== Rab3a (Ras-related protein Rab-3A) in Rattus norvegicus ==

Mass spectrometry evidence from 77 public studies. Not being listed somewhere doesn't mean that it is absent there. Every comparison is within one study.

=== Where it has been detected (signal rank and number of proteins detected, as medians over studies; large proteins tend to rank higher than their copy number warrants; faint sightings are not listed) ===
• cerebral cortex; rank 44 of 3900 (1 study)
• frontal cortex; rank 120 of 5800 (2 studies, 83 to 150)
• brain; rank 92 of 3200 (9 studies, middle half 79 to 170)
• medial amygdala; rank 120 of 4500 (1 study)
• hippocampus; rank 120 of 4000 (11 studies, middle half 94 to 180)
• lateral septum; rank 170 of 3800 (1 study)
• neocortex; rank 170 of 3300 (1 study)
• spinal cord; rank 230 of 5500 (4 studies, 84 to 640)
• medial prefrontal cortex; rank 220 of 4500 (1 study)
• spinal dorsal horn; rank 200 of 1700 (1 study)
• cerebellum molecular layer; rank 370 of 5100 (1 study)
• nucleus accumbens; rank 420 of 5900 (2 studies, 300 to 550)
• retina; rank 150 of 520 (2 studies, 120 to 180)
• neurointermediate lobe of pituitary; rank 560 of 7400 (2 studies, 210 to 900)
• cerebellar white matter; rank 510 of 4900 (1 study)
• INS-1 cells; rank 560 of 5000 (1 study)
• INS-1E cells; rank 630 of 6300 (2 studies, 160 to 1100)
• cortical neurons; rank 720 of 3300 (2 studies, 500 to 940)
• visual cortex; rank 620 of 1900 (1 study)
• INS-1 832/13 cells; rank 910 of 3200 (1 study)
• cultured neuronal cells; rank 1300 of 6300 (1 study)
• oligodendrocyte precursor cells; rank 980 of 3400 (1 study)
• ependymal cells; rank 650 of 1100 (1 study)
• urine; rank 860 of 1900 (1 study)
• cochlea; rank 1000 of 2000 (1 study)
• heart left ventricle; rank 1500 of 3400 (3 studies, 750 to 2000)
• left atrium; rank 1900 of 5600 (1 study)
• right atrium; rank 1900 of 5700 (1 study)
• PC12 cells; rank 1400 of 2900 (2 studies, 840 to 2000)
• trigeminal ganglion; rank 1900 of 4800 (1 study)
• left ventricle; rank 2100 of 5400 (1 study)
• heart; rank 1900 of 4400 (7 studies, 1000 to 3000)
• heart ventricle; rank 1400 of 2100 (1 study)
• right ventricle; rank 2300 of 5300 (1 study)
• Sertoli cells; rank 2300 of 4400 (1 study)
• kidney tubules; rank 2800 of 5900 (1 study)
• cardiomyocytes; rank 3000 of 5500 (1 study)
• primitive heart tube; rank 4000 of 7100 (1 study)
• kidney; rank 4400 of 7600 (2 studies, 3900 to 4900)
• glomerulus; rank 4100 of 6200 (1 study)
• bone marrow mesenchymal stromal cells; rank 4800 of 7300 (1 study)
• heart primordium; rank 4900 of 7200 (1 study)

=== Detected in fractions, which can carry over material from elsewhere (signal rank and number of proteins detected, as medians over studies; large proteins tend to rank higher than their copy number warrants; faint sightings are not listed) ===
• brain, synaptic vesicles; rank 10 of 2300 (2 studies, 7 to 14)
• INS-1E cells, membranes; rank 130 of 9300 (1 study)
• hippocampus, synaptoneurosomes; rank 94 of 3800 (1 study)
• INS-1E cells, nucleus; rank 160 of 9300 (1 study)
• frontal cortex, synaptosomes; rank 140 of 6700 (1 study)
• striatum, membranes; rank 98 of 2400 (1 study)
• prefrontal cortex, non-synaptic mitochondria; rank 79 of 960 (1 study)
• prefrontal cortex, synaptosol; rank 100 of 850 (1 study)
• hippocampus, synaptosomes; rank 270 of 2100 (1 study)
• cultured neurons, membranes; rank 290 of 2300 (1 study)
• prefrontal cortex, synaptosomes; rank 270 of 1800 (1 study)
• prefrontal cortex, cytosol; rank 220 of 1200 (2 studies)
• forebrain, nucleus; rank 230 of 850 (1 study)
• INS-1E cells, cytoplasm; rank 1000 of 6800 (1 study)

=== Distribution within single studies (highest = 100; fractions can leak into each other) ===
• brain 100, heart 4, skeletal muscle 3, lung 2, down to testis 1
• fractions of INS-1E cells: nucleus 100, membranes 61, whole 49, cytoplasm 10

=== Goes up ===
• doxorubicin vs saline, in hearts of young Sprague-Dawley rats, males and females pooled: 1.8-fold (n=6)
• 3 days of differentiation vs undifferentiated myoblasts, in membrane-enriched fraction of rat L6 myoblast cell line differentiated into myotubes: 1.6-fold (n=3)
• 7-day myotubes vs undifferentiated myoblasts, in membrane-enriched fraction of rat L6 myoblast cell line differentiated into myotubes: 1.7-fold (n=3)

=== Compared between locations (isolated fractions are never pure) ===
• synaptic vesicle fraction vs synaptosome fraction, in Rattus norvegicus brain: 6.3-fold higher (n=3)
• brain vs liver, in Rattus norvegicus: quantified only in brain (n=3)
• cytoplasm vs total lysate, in Rattus norvegicus INS-1E cells: 7.3-fold lower (n=3)
• nucleus vs total lysate, in Rattus norvegicus INS-1E cells: 1.8-fold higher (n=3)